**CDK8 co-immunoprecipitation from human TEX leukemia cells compared with control IgG**

CDK8 is the kinase of the Mediator complex's CDK module, and it tunes the activity of RNA polymerase II at many genes. Here CDK8 was pulled down with an antibody from TEX cells, a human acute myeloid leukemia line with stem-cell-like features, after 3 hours in DMSO vehicle. The pull-down was compared with beads carrying non-specific IgG, so proteins enriched on the CDK8 side are candidate partners of the kinase.

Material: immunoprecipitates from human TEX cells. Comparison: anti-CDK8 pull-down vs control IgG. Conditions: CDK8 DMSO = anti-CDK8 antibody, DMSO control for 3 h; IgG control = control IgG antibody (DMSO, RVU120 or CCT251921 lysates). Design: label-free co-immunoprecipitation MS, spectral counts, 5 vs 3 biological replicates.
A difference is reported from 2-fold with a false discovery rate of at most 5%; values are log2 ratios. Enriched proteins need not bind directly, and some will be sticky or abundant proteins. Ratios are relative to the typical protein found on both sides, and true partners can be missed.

Of 663 proteins tested, 73 were enriched.

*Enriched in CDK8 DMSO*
ILF3/STRBP (Interleukin enhancer-binding factor 3): +3.5, 5/5 agree, q=7e-06; HSPA5 (Endoplasmic reticulum chaperone BiP): +3.3, 5/5 agree, q=0.001; YBX1/YBX2 (Y-box-binding protein 1): +3.3, 5/5 agree, q=0.0001; RPS9 (Small ribosomal subunit protein uS4): +3.1, 5/5 agree, q=0.001; MAP4 (Microtubule-associated protein 4): +3.0, 5/5 agree, q=0.005; RPS28 (Small ribosomal subunit protein eS28): +2.8, 5/5 agree, q=0.002; NCL (Nucleolin): +2.3, 5/5 agree, q=0.0006; HNRNPA1L3/HNRNPA1/HNRNPA1L2 (Heterogeneous nuclear ribonucleoprotein A1-like 3): +2.3, 5/5 agree, q=0.003; RPL9 (Large ribosomal subunit protein uL6): +2.0, 5/5 agree, q=0.007; RPL36 (Large ribosomal subunit protein eL36): +1.4, 5/5 agree, q=0.03; DDX5 (Probable ATP-dependent RNA helicase DDX5): +1.3, 5/5 agree, q=0.04; RBMXL2/RBMX/RBMXL3/… (RNA-binding motif protein, X-linked-like-2): +1.2, 5/5 agree, q=0.03; RPL4 (Large ribosomal subunit protein uL4): +1.2, 5/5 agree, q=0.04; RPL10A (Large ribosomal subunit protein uL1): +1.2, 5/5 agree, q=0.03; HNRNPCL2/HNRNPCL3/HNRNPCL1/… (Heterogeneous nuclear ribonucleoprotein C-like 2): +1.0, 5/5 agree, q=0.03.

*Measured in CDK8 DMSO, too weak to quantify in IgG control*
SFPQ (Splicing factor, proline- and glutamine-rich): 5/5 replicates; NFRKB (Nuclear factor related to kappa-B-binding protein): 5/5 replicates; YLPM1 (YLP motif-containing protein 1): 5/5 replicates; PRRC2C (Protein PRRC2C): 5/5 replicates; NONO (Non-POU domain-containing octamer-binding protein): 5/5 replicates; CRMP1/DPYSL3/DPYSL2 (Dihydropyrimidinase-related protein 1): 5/5 replicates; IRF2BP2 (Interferon regulatory factor 2-binding protein 2): 5/5 replicates; MED12L/MED12 (Mediator of RNA polymerase II transcription subunit 12-like protein): 5/5 replicates; PABPC1/PABPC1L/PABPC1L2A/… (Polyadenylate-binding protein 1): 5/5 replicates; RUVBL2 (RuvB-like 2): 5/5 replicates; NELFA (Negative elongation factor A): 5/5 replicates; BRD4/BRD2/BRD3/… (Bromodomain-containing protein 4): 5/5 replicates; U2SURP (U2 snRNP-associated SURP motif-containing protein): 5/5 replicates.
CDK8/CDK19 (Cyclin-dependent kinase 8): 5/5 replicates; DLAT (Dihydrolipoyllysine-residue acetyltransferase component of pyruvate dehydrogenase complex, mitochondrial): 5/5 replicates; NUDT21 (Cleavage and polyadenylation specificity factor subunit 5): 5/5 replicates; RUVBL1 (RuvB-like 1): 5/5 replicates; RBM17 (Splicing factor 45): 5/5 replicates; RBM14 (RNA-binding protein 14): 5/5 replicates; CHERP (Calcium homeostasis endoplasmic reticulum protein): 5/5 replicates; ACTL6B/ACTL6A (Actin-like protein 6B): 4/5 replicates; SAP130 (Histone deacetylase complex subunit SAP130): 5/5 replicates; UCHL5 (Ubiquitin carboxyl-terminal hydrolase isozyme L5): 5/5 replicates; CPSF6 (Cleavage and polyadenylation specificity factor subunit 6): 5/5 replicates; HNRNPA3 (Heterogeneous nuclear ribonucleoprotein A3): 5/5 replicates; MED1 (Mediator of RNA polymerase II transcription subunit 1): 4/5 replicates.
ARID3B (AT-rich interactive domain-containing protein 3B): 5/5 replicates; MED4 (Mediator of RNA polymerase II transcription subunit 4): 5/5 replicates; MED14 (Mediator of RNA polymerase II transcription subunit 14): 5/5 replicates; TAF6 (Transcription initiation factor TFIID subunit 6): 4/5 replicates; MED13L (Mediator of RNA polymerase II transcription subunit 13-like): 5/5 replicates; MED17 (Mediator of RNA polymerase II transcription subunit 17): 5/5 replicates; CPSF7 (Cleavage and polyadenylation specificity factor subunit 7): 5/5 replicates; PPP1CA (Serine/threonine-protein phosphatase PP1-alpha catalytic subunit): 5/5 replicates; MED16 (Mediator of RNA polymerase II transcription subunit 16): 4/5 replicates; PDHA1/PDHA2 (Pyruvate dehydrogenase E1 component subunit alpha, somatic form, mitochondrial): 5/5 replicates; MED20 (Mediator of RNA polymerase II transcription subunit 20): 5/5 replicates; PDHB (Pyruvate dehydrogenase E1 component subunit beta, mitochondrial): 5/5 replicates; ILF2 (Interleukin enhancer-binding factor 2): 5/5 replicates.
MED27 (Mediator of RNA polymerase II transcription subunit 27): 4/5 replicates; TAF4/TAF4B (Transcription initiation factor TFIID subunit 4): 5/5 replicates; MED23 (Mediator of RNA polymerase II transcription subunit 23): 4/5 replicates; ZNF609 (Zinc finger protein 609): 4/5 replicates; MED13 (Mediator of RNA polymerase II transcription subunit 13): 5/5 replicates; IGF2BP1 (Insulin-like growth factor 2 mRNA-binding protein 1): 5/5 replicates; GATAD2A/GATAD2B (Transcriptional repressor p66-alpha): 4/5 replicates; TAF5 (Transcription initiation factor TFIID subunit 5): 4/5 replicates; GSE1 (Genetic suppressor element 1): 5/5 replicates; HNRNPM (Heterogeneous nuclear ribonucleoprotein M): 5/5 replicates; FIP1L1 (Pre-mRNA 3'-end-processing factor FIP1): 5/5 replicates; MED6 (Mediator of RNA polymerase II transcription subunit 6): 5/5 replicates; ELF1 (ETS-related transcription factor Elf-1): 5/5 replicates.
CACYBP (Calcyclin-binding protein): 5/5 replicates; MED24 (Mediator of RNA polymerase II transcription subunit 24): 4/5 replicates; WDR5 (WD repeat-containing protein 5): 4/5 replicates; DDX50/DDX21 (ATP-dependent RNA helicase DDX50): 5/5 replicates; MED15 (Mediator of RNA polymerase II transcription subunit 15): 5/5 replicates; MED22 (Mediator of RNA polymerase II transcription subunit 22): 5/5 replicates.

Several Mediator subunits are detected only with the CDK8 antibody, including MED12 of the kinase module and the core subunits MED4 and MED22. The same holds for a BET bromodomain protein and for NFRKB and RUVBL2, which belong to the INO80 chromatin-remodelling complex. Many of the most strongly enriched proteins are abundant RNA-binding and ribosomal proteins, which often co-purify with nuclear complexes and may be indirect or nonspecific partners.